**Actinin alpha 1 (ACTN1), Chlorocebus sabaeus [A0A0D9RKZ5]**

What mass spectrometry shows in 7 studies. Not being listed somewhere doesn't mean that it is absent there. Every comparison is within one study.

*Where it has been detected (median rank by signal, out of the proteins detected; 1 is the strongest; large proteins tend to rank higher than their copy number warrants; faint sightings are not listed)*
Vero E6 cells (Chlorocebus sabaeus with Severe acute respiratory syndrome coronavirus 2)  rank 86 of 2900 (6 studies, 65 to 1600)
COS-7 cells  rank 280 of 7900 (1 study)
Vero E6 cells  rank 580 of 5100 (2 studies, 81 to 1100)